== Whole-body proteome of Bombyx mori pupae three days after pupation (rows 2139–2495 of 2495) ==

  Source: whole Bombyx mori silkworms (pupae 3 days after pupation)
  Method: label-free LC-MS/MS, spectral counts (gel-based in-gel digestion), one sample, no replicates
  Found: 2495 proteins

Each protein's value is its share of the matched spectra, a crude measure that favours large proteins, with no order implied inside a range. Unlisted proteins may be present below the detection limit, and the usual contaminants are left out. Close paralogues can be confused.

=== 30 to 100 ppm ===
Gene or accession,Protein name
100101154,Ecdysteroid-regulated 16 kDa protein
100101177,Inositol oxygenase
100101202,acetyl-CoA C-acetyltransferase
100141426,glycerol kinase
100141441,Glutathione S-transferase 13
100141443,Glutathione S-transferase 8
100188968,37-kDa protease
100190962,Osiris 9
100216500,Uncharacterized protein
100272175,Serpin-10
100302034,Microtubule-associated protein
100327241,DUF4774 domain-containing protein
100379191,Ras-related GTP-binding protein C
100379370,Cuticle protein
100499494,DRBM domain-containing protein
100529202,Rho-associated protein kinase let-502
100529213,Ribosomal protein S6 kinase
100620062,71 kDa protein
100861590,Thrombospondin type-1 domain-containing protein 4-like protein
101735497,WD repeat-containing protein 89
101735763,Uncharacterized protein
101735959,Tetraspanin
101736048,Fumarylacetoacetase-like C-terminal domain-containing protein
101736588,Ribosome biogenesis protein WDR12 homolog
101736688,Guanine nucleotide-binding protein-like 3 homolog
101737108,GH18 domain-containing protein
101737122,"Alpha-1,3/1,6-mannosyltransferase ALG2"
101737343,Peroxisomal membrane protein 11C
101738183,Uncharacterized protein
101738254,Mitotic checkpoint protein BUB3
101738343,lysozyme
101738476,Salivary secreted peptide
101738659,U6 snRNA-associated Sm-like protein LSm8
101738668,t-SNARE coiled-coil homology domain-containing protein
101738690,Thioredoxin domain-containing protein 9
101738779,C2H2-type domain-containing protein
101739044,Uncharacterized protein
101739147,Developmentally-regulated GTP-binding protein 2
101739214,Transmembrane protein 256 homolog
101739534,DNA-directed RNA polymerases I and III subunit RPAC1
101739640,Ribosome biogenesis protein BRX1 homolog
101739675,30K protein 16
101739948,Uncharacterized protein
101740777,Arf-GAP domain-containing protein
101740827,Carboxypeptidase
101741291,AIMP2 thioredoxin-like domain-containing protein
101741636,Uncharacterized protein
101742083,AD domain-containing protein
101742612,NADH dehydrogenase [ubiquinone] 1 alpha subcomplex subunit 8
101742650,Arrestin C-terminal-like domain-containing protein
101742703,Uncharacterized protein
101742891,COP9 signalosome complex subunit 3
101742921,Ras-related GTP-binding protein A
101743187,Exosome RNA helicase MTR4
101743217,Glycine cleavage system H protein
101743238,SAP domain-containing protein
101743254,Protein amnionless
101743324,Golgi phosphoprotein 3
101743537,Peroxin-19
101743675,CHK kinase-like domain-containing protein
101743734,"Short-chain specific acyl-CoA dehydrogenase, mitochondrial"
101744278,DnaJ-17
101744476,COP9 signalosome complex subunit 8
101744663,Small nuclear ribonucleoprotein Sm D3
101744975,Tubulin beta chain
101745156,Density-regulated protein
101745303,LRRNT domain-containing protein
101745369,Inositol-3-phosphate synthase
101745375,Ommochrome-binding protein-like
101745470,Alcohol dehydrogenase
101745900,N-acyl-aliphatic-L-amino acid amidohydrolase
101745936,DUF4789 domain-containing protein
101746014,Amino acid transporter transmembrane domain-containing protein
101746043,Putative inorganic phosphate cotransporter
101746228,C2H2-type domain-containing protein
101746745,30K protein 25
101746780,E3 ubiquitin-protein ligase CHIP
101746841,Uncharacterized protein
101747156,JmjC domain-containing protein
105842565,Lysozyme
105842978,Uncharacterized protein
692349,RRM domain-containing protein
692647,Beta-hexosaminidase
692655,CCHC-type domain-containing protein
692684,Glutathione S-transferase 1
692728,non-specific serine/threonine protein kinase
692857,Low molecular weight phosphotyrosine protein phosphatase
692860,Trafficking protein particle complex subunit
692878,ER lumen protein-retaining receptor
692886,Double-stranded RNA-binding zinc finger protein JAZ
692914,Thioredoxin family Trp26
692918,WD40 protein
692947,Protein-L-isoaspartate O-methyltransferase
692969,mRNA export protein
692982,E2 ubiquitin-conjugating enzyme
692992,Protease inhibitor 1
693078,Transmembrane BAX inhibitor motif-containing protein 5
693079,Derlin
693098,NADH dehydrogenase (Ubiquinone) Fe-S protein 8
693104,G protein pathway suppressor 1
732875,Translocator protein
732904,Small nuclear ribonucleoprotein E
732907,WD repeat domain 61
732919,Mitochondrial single-stranded DNA-binding protein
732925,t-SNARE coiled-coil homology domain-containing protein
732929,Vacuolar protein sorting 37B
732938,Preimplantation protein
732940,Small nuclear ribonucleoprotein Sm D1
732957,Sec13-like protein
733006,Carboxylesterase type B domain-containing protein
733069,Mago nashi
733081,Translation initiation factor eIF2B subunit alpha
733123,NADH-ubiquinone reductase
778480,Signal recognition particle 14 kDa protein
778488,Bmp0909-12
778527,ATP synthase F1 subunit epsilon
A0A8R1TC21,"Cytochrome c oxidase assembly protein COX20, mitochondrial"
A0A8R1WEE9,Oxysterol-binding protein
A0A8R1WEH8,Carboxylic ester hydrolase
A0A8R1WF79,Major facilitator superfamily (MFS) profile domain-containing protein
A0A8R1WFB5,Protein FAM114A2
A0A8R1WFD3,Uncharacterized protein
A0A8R1WFX0,AAA+ ATPase domain-containing protein
A0A8R1WFY7,Uncharacterized protein
A0A8R1WG48,Uncharacterized protein
A0A8R1WG76,Ketoreductase domain-containing protein
A0A8R1WGP8,SEFIR domain-containing protein
A0A8R1WHH7,Serine carboxypeptidase-like 51
A0A8R1WHL5,LIM zinc-binding domain-containing protein
A0A8R1WHR0,"Delta(3,5)-Delta(2,4)-dienoyl-CoA isomerase, mitochondrial"
A0A8R1WI73,CNH domain-containing protein
A0A8R1WI82,Golgi resident protein GCP60
A0A8R1WIB0,"2-oxoisovalerate dehydrogenase subunit beta, mitochondrial"
A0A8R1WIC4,Aladin seven-bladed propeller domain-containing protein
A0A8R1WIC8,LITAF domain-containing protein
A0A8R1WIH0,Protein RER1
A0A8R1WIH5,BTB domain-containing protein
A0A8R1WIZ5,Major facilitator superfamily (MFS) profile domain-containing protein
A0A8R1WJN7,Fatty acyl-CoA reductase
A0A8R1WJQ0,SAM-dependent MTase RsmB/NOP-type domain-containing protein
A0A8R1WJR2,Sidoreflexin
A0A8R1WJT6,Cuticle protein
A0A8R1WK23,Lysosomal dipeptide transporter MFSD1
A0A8R1WK27,WD40 repeat-containing protein SMU1
A0A8R1WKI1,Translation initiation factor eIF2B subunit epsilon
A0A8R1WKN2,ADP-ribosylation factor-like protein 1
A0A8R1WKP7,Nucleoporin Nup159/Nup146 N-terminal domain-containing protein
A0A8R1WKS8,Transducin beta-like protein 2
A0A8R1WKU9,Major facilitator superfamily (MFS) profile domain-containing protein
A0A8R1WKZ2,Structural maintenance of chromosomes protein
A0A8R1WLD8,Mucolipin-3
A0A8R1WLE7,WD repeat-containing protein 55 homolog
A0A8R1WLH5,Mitochondrial-processing peptidase subunit alpha
A0A8R1WLQ2,GOST seven transmembrane domain-containing protein
A0A8R1WLT9,Nucleotide exchange factor Fes1 domain-containing protein
A0A8R1WMA7,Uncharacterized protein
A0A8R1WMT0,Uncharacterized protein
A0A8R1WMU7,Ras-related protein Rab-39B
A0A8R1WMZ9,CRAL-TRIO domain-containing protein
A0A8R1WN02,Charged multivesicular body protein 5
A0A8R1WN11,Rhodanese domain-containing protein
A0A8R1WP51,Cytosolic Fe-S cluster assembly factor NUBP2 homolog
A0A8R1WPC6,Gamma-soluble NSF attachment protein
A0A8R1WPV0,Oligopeptide transporter 1
A0A8R1WQ37,Lipocalin/cytosolic fatty-acid binding domain-containing protein
A0A8R2AF77,peptidyl-tRNA hydrolase
A0A8R2AGH5,Uncharacterized protein
A0A8R2AGQ8,Mitochondrial import receptor subunit TOM20 homolog
A0A8R2AH36,Gamma-butyrobetaine dioxygenase
A0A8R2AI00,Spondin domain-containing protein
A0A8R2AI33,rRNA biogenesis protein RRP5
A0A8R2AIR7,CRAL-TRIO domain-containing protein
A0A8R2AIZ8,protein O-GlcNAc transferase
A0A8R2AJV6,Ras-related protein Rab-35
A0A8R2AKA8,Methionine aminopeptidase
A0A8R2AKC8,acid phosphatase
A0A8R2AKM5,CDGSH iron-sulfur domain-containing protein 2 homologue
A0A8R2AKU9,Apolipophorins
A0A8R2AL08,Lipocalin/cytosolic fatty-acid binding domain-containing protein
A0A8R2AL18,Polypeptide N-acetylgalactosaminyltransferase
A0A8R2AL30,DUF4773 domain-containing protein
A0A8R2ALJ9,Tetratricopeptide SHNi-TPR domain-containing protein
A0A8R2ALU9,Arrestin C-terminal-like domain-containing protein
A0A8R2AM20,Chitin-binding type-2 domain-containing protein
A0A8R2AM48,FAD dependent oxidoreductase domain-containing protein
A0A8R2AME3,Single domain-containing protein
A0A8R2AMN8,Uncharacterized protein
A0A8R2ANH9,Uncharacterized protein
A0A8R2ANJ9,Proteasomal ATPase-associated factor 1
A0A8R2ANW5,Ras-related C3 botulinum toxin substrate 1
A0A8R2AP61,Galectin
A0A8R2AP81,Ubiquitin-like domain-containing protein
A0A8R2APC3,E2 ubiquitin-conjugating enzyme
A0A8R2AQA1,BRISC and BRCA1-A complex member 1
A0A8R2AQH0,Uncharacterized protein
A0A8R2AQI3,Cleavage stimulation factor 50 kDa subunit
A0A8R2AQK8,deoxyribose-phosphate aldolase
A0A8R2AQM0,Tubulin beta chain
A0A8R2AQS3,Large ribosomal subunit protein uL29m
A0A8R2AQS9,GOLD domain-containing protein
A0A8R2AQU9,Glucosylceramidase
A0A8R2AR31,GMP reductase
A0A8R2AR74,Peptidase metallopeptidase domain-containing protein
A0A8R2ARA2,MICOS complex subunit
A0A8R2ARA3,diacylglycerol cholinephosphotransferase
A0A8R2ARG4,RRM domain-containing protein
A0A8R2ARY1,Transmembrane 9 superfamily member
A0A8R2ATJ1,Protein unzipped
A0A8R2AU50,Protein sleepless
A0A8R2C4Y6,Sulfatase N-terminal domain-containing protein
A0A8R2C5M2,Uncharacterized protein
A0A8R2C6J3,Nucleoporin Nup58
A0A8R2C6Z2,Monocarboxylate transporter
A0A8R2C760,Disheveled-associated activator of morphogenesis 1
A0A8R2C7Q5,Elongation factor-like 1
A0A8R2C811,glucose-6-phosphate 1-epimerase
A0A8R2C8C3,Nitrilase and fragile histidine triad fusion protein NitFhit
A0A8R2C8N0,Ubiquinone biosynthesis protein
A0A8R2C9P4,N-acetyltransferase domain-containing protein
A0A8R2C9Q8,GRAM domain-containing protein
A0A8R2C9S3,Uncharacterized protein
A0A8R2C9T3,Lysozyme
A0A8R2CAG3,SH3 domain-containing protein
A0A8R2DL20,Protein-lysine N-methyltransferase SMYD4
A0A8R2DLJ9,Multidrug resistance-associated protein 4-like
A0A8R2DLY2,Gem-associated protein 5
A0A8R2DM52,Tudor domain-containing protein 1
A0A8R2DMY3,Endophilin-A
A0A8R2DN98,Monocarboxylate transporter
A0A8R2DNK3,Non-lysosomal glucosylceramidase
A0A8R2DNR1,Major facilitator superfamily (MFS) profile domain-containing protein
A0A8R2DP57,Armadillo repeat-containing protein 6 homolog
A0A8R2DPH6,Major facilitator superfamily (MFS) profile domain-containing protein
A0A8R2G990,Uncharacterized protein
A0A8R2G9G3,Calcium channel flower
A0A8R2G9S6,Transcription initiation factor IIB
A0A8R2GA36,Uncharacterized protein
A0A8R2GAA2,"Enoyl-[acyl-carrier-protein] reductase, mitochondrial"
A0A8R2GAZ2,Uncharacterized protein
A0A8R2GBP8,CAP-Gly domain-containing protein
A0A8R2GBS0,ADP-ribosyl cyclase/cyclic ADP-ribose hydrolase
A0A8R2HPG2,ADP-ribosylation factor 6
A0A8R2HPV5,Uncharacterized protein
A0A8R2HQ63,Ensconsin-like
A0A8R2HSP9,Regulator of microtubule dynamics protein 1
A0A8R2HUC3,Deoxyribonuclease TATDN1
A0A8R2LUF8,Piezo-type mechanosensitive ion channel component
A0A8R2LUQ6,Golgin subfamily A conserved domain-containing protein
A0A8R2LUW9,RRM domain-containing protein
A0A8R2LV67,"Probable hydroxyacid-oxoacid transhydrogenase, mitochondrial"
A0A8R2LVC1,Uncharacterized protein
A0A8R2LVQ5,"Myosin heavy chain, muscle"
A0A8R2LY31,Nuclear receptor-binding protein homolog
A0A8R2LY50,Acyl-coenzyme A oxidase
A0A8R2LY88,Membrane-associated protein Hem
A0A8R2LYK2,EF-hand domain-containing protein
A0A8R2LZA8,Nuclear pore complex protein Nup98-Nup96
A0A8R2LZF7,Protein DIS3 homolog
A0A8R2LZJ9,Reticulon-like protein
A0A8R2M014,Toll-interacting protein
A0A8R2M085,Cathepsin O
A0A8R2M092,NADH dehydrogenase [ubiquinone] 1 subunit C2
A0A8R2M124,Exocyst complex component 2
A0A8R2M2E9,Vacuolar protein sorting-associated protein 33A
A0A8R2M2K4,Ribosome biogenesis protein BOP1 homolog
A0A8R2M2W3,NADP-dependent oxidoreductase domain-containing protein
A0A8R2M369,Cuticle protein
A0A8R2M3F3,CHK kinase-like domain-containing protein
A0A8R2M461,BTB domain-containing protein
A0A8R2M494,UDP-glucose 4-epimerase
A0A8R2M5J2,Very long-chain fatty acid transport protein
A0A8R2M5Q0,NADH dehydrogenase [ubiquinone] 1 beta subcomplex subunit 4
A0A8R2M5X4,RRM domain-containing protein
A0A8R2M624,ABC transporter domain-containing protein
A0A8R2M6E9,Ku domain-containing protein
A0A8R2M7L0,RAVE complex protein Rav1 C-terminal domain-containing protein
A0A8R2M7Q7,ABC transporter G family member 23
A0A8R2M7R3,Importin N-terminal domain-containing protein
A0A8R2M7U2,Gag protein
A0A8R2M806,ATP-dependent Clp protease proteolytic subunit
A0A8R2M857,CLIP domain-containing serine protease
A0A8R2M8L0,Transferrin-like domain-containing protein
A0A8R2M912,CLIP domain-containing serine protease
A0A8R2M9C5,Intracellular signal transduction
A0A8R2QS38,Major facilitator superfamily (MFS) profile domain-containing protein
A0A8R2QSG3,ER membrane protein complex subunit 2
A0A8R2QTC1,GATOR complex protein MIOS
A0A8R2QTI0,Enoyl reductase (ER) domain-containing protein
A0A8R2QTQ1,Multiple inositol polyphosphate phosphatase 1
A0A8R2QX97,"Myosin heavy chain, muscle"
A0A8R2QXT0,Microsomal glutathione S-transferase 1
A0A8R2QXZ4,MICOS complex subunit MIC13
A0A8R2QYN4,LsmAD domain-containing protein
A0A8R2QZP8,Calponin-homology (CH) domain-containing protein
A0A8R2R061,Nuclear pore complex protein Nup88
A0A8R2R172,Exocyst complex component 3
A0A8R2R1Q9,ubiquitinyl hydrolase 1
A0A8R2R1U7,Ig-like domain-containing protein
A0A8R2R271,Tetratricopeptide repeat protein 7 N-terminal domain-containing protein
A0A8R2R282,Lipase domain-containing protein
A0A8R2R2C4,BCAS3 WD40 domain-containing protein
A0A8R2R2N6,RRM domain-containing protein
A0A8R2R2V6,Rho guanine nucleotide exchange factor 11
A0A8R2R344,Ectonucleoside triphosphate diphosphohydrolase 5
A0A8R2R3I8,Uncharacterized protein
A0A8R2R4Q4,BAT2 N-terminal domain-containing protein
A0A8R2R4R4,Actin-binding LIM protein 2
A0A8R2R561,Prostaglandin reductase 1
A0A8R2R6Q3,Band 7 domain-containing protein
A0A8R2R7H0,Ubiquitin carboxyl-terminal hydrolase
A0A8R2R7S8,Charged multivesicular body protein 7
A0A8R2R8D6,Proteasome activator complex subunit 4
A0A8R2R9I5,STX17-like N-terminal domain-containing protein
A0A8R2R9T7,GPR158/179 extracellular domain-containing protein
ADH,15-hydroxyprostaglandin dehydrogenase
akr6,Aldo keto reductase 6
ATP6,ATP synthase subunit a
bcpi,BCP inhibitor
BmGK,Probable glycerol kinase
BmorCPFL2,Putative cuticle protein
BmorCPG9,Putative cuticle protein
BmorCPR12,Putative cuticle protein
BmorCPR56,Putative cuticle protein
BmorCPR9,Putative cuticle protein
BmorCPR95,Putative cuticle protein
BmRPA1,Replication protein A subunit
BmStart1,Putative cholesterol transporter BmStart1
BmVLG,RNA helicase
bmwcp6,Cuticle protein
CI-fb,Chymotrypsin inhibitor fb
COPZ,Coatomer subunit zeta
CPG31,Putative cuticle protein CPG31
EO,Ecdysone oxidase
FaMeT7,Farnesoic acid O-methyltransferase
FIBH,Fibroin heavy chain
FRSA,phenylalanine--tRNA ligase
gste,Epsilon-class glutathione transferase
ICE-5,ICE-5
IGFLP,IGF-like peptide
jheh-lp3,Glutathione peroxidase
MEK,mitogen-activated protein kinase kinase
Q1HPL8,NADH dehydrogenase [ubiquinone] 1 beta subcomplex subunit 10
Q1HQ41,Signal recognition particle 19 kDa protein
Q2F5M0,small monomeric GTPase
Q2F619,NADH dehydrogenase [ubiquinone] 1 alpha subcomplex subunit 13
rbp1,Rbp1-like RNA-binding protein PB
RpS30,Ribosomal protein S30
S11,Small ribosomal subunit protein uS17
Samui,BAG domain-containing protein Samui
ser1,Sericin 1
sp3,Silkworm storage protein
SRP9,Signal recognition particle 9 kDa protein
sytI,Synaptotagmin I isoform A
Tret1,Facilitated trehalose transporter Tret1
UGT40A1,UDP-glucuronosyltransferase
USP,Protein ultraspiracle homolog
Y14,RNA-binding protein 8A